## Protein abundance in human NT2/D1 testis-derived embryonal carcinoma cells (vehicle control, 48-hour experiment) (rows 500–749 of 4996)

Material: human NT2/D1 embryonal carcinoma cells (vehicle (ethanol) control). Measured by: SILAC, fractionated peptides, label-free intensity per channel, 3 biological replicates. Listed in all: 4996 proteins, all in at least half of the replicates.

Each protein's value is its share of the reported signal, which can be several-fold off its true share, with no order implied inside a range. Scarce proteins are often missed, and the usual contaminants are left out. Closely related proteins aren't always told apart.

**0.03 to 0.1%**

  ALYREF
  ANP32B
  BASP1
  BRIX1
  CAPRIN1
  CDK1
  CHORDC1
  CNN2
  COPB2
  CTNNA1
  CTTN
  DDOST
  DDX47
  DDX6
  DEPDC4
  DNAJC7
  DNAJC8
  EIF3G
  EME1
  ENO2
  ERP29
  GLG1
  HSP90AB2P
  JPT2
  NCMAP
  NUCKS1
  PLIN3
  PPM1G
  PPP2R2A
  PRR5L/ABCG1/SH2D4B
  PSIP1
  PSMA4
  PSMD13
  RAD23B
  RBM14
  RBM39
  RBM8A
  RPL22
  RPL32
  RPS19BP1
  SDE2/PAQR6
  SEPTIN11
  SMARCA4
  SMC1A
  SNRPD1
  TNKS1BP1
  TPM4
  TTLL12
  USP7

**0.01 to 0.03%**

  ABCE1
  ABCF1
  ACACA
  ACIN1
  ACP1
  ACSL3
  ACTL6A
  ACTR2
  AFF4
  AHSA1
  AIMP1
  AIMP2
  ALDH18A1
  ANP32E
  APRT
  ARID1A
  ARPC1A
  ARPC2
  ATP6V1A
  BAG6
  BCLAF1
  BUB3
  CALU
  CAPZA2
  CARHSP1
  CARNS1
  CBX5
  CDC37
  CDC42
  CDC5L
  CKAP5
  CLTA
  CNBP
  CORO1C
  COTL1
  CPSF6
  CTNNB1
  CTSC
  CYCS
  DAZAP1
  DDX19A/DDX19B
  DDX42
  DEK
  DNM2
  DNMT3B
  DPP3
  DRAXIN
  DYNLRB2
  E2F6/CENPS/SH3BP2
  EIF2S1
  EIF2S2
  EIF3E
  EIF4G2
  EIF4H
  EIF5B
  EPB41L2
  ERO1B/NPAS1/MIR22HG
  ESRRB/OR2T8/KIAA2012/…
  FBL
  FKBP1A
  FKBP3
  FUBP3
  GLO1
  GLRX3
  GNAI3
  GNB2
  H1-5
  HAT1
  HMGB2
  HNRNPDL
  HNRNPR
  HNRNPUL1
  IGF2BP2
  IPO4
  IPO9
  ITGB1
  IVL
  KCNK16/C8G
  KCNK2
  KDM1A
  KPNA4
  KPNA6
  LMNB1
  LMNB2
  LRRC40
  LRRC59
  LUC7L2/FMC1
  MAGED2
  MAGOHB
  MAP4
  MKI67
  MYL12A/MYL12B
  NANS
  NCBP1
  NOMO2/NOMO3
  NOP56
  NOP58
  NSFL1C
  NUDT21
  NUP155
  NUP205
  NUTM2G
  OLA1
  OPHN1/ZNF311
  OTUB1
  OVCH1/CCDC168
  PAK1
  PAK2
  PBDC1
  PDAP1
  PGLS
  PODXL
  PP2D1
  PPT1
  PSAP
  PSMA1
  PSMB1
  PSMB5
  PSMB6
  PSMD4
  PSMD6
  PSMD7
  PSME3
  PSPC1
  PTMA
  PUF60
  QARS1
  R3HCC1L
  RAB6A
  RANGAP1
  RAP1B/RAP1A
  RCN1
  RCN2
  RHOA
  RNPEP
  RPA1
  RPA2
  RPL21
  RPL22L1
  RPL29
  RPL31
  RPL34
  RPL35
  RPL35A
  RPS15
  RRBP1
  RRM1
  RRP1B
  RSL1D1
  RTN4
  RTRAF
  RUVBL2
  S100A11
  SAE1
  SAFB2
  SARNP
  SART3
  SF3B4
  SKP1
  SLC16A1
  SMC2
  SMC3
  SMC4
  SMS
  SNRPA1
  SNRPD2
  SRRT
  SRSF2
  SRSF6
  SRSF9
  STAM
  STOM
  SUMO2
  TARDBP
  TBCA
  TESC/LY6G6F/TDP1
  TMSB15B
  TOP1
  TP53BP1
  TPD52L2
  TPO/SMCP/FAM25G/…
  TPP2
  TRA2B
  TSN
  TUBB6
  TXNDC5
  UBA2
  UBAP2/AARD
  UBE2V1
  UBQLN1
  UBR4
  UGGT1
  USO1
  USP10
  VDAC3
  VIT
  WASF2
  WDR12
  XPO7
  XRN2
  ZNF680/SDR16C5